V5HKG2, 60S ribosomal protein L34 in Ixodes ricinus

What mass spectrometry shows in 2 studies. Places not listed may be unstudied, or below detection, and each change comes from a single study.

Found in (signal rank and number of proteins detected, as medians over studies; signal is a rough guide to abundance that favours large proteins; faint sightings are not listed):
- midgut [#360 of 820 (1 study)]

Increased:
- 1 day of feeding vs unfed — midgut of adult female Ixodes ricinus ticks — 2.7× (n=3)
- 3 days of feeding vs unfed — midgut of adult female Ixodes ricinus ticks — 3.5× (n=3)

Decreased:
- fully fed vs unfed — midgut of Ixodes ricinus nymphs — 1.6× (n=3)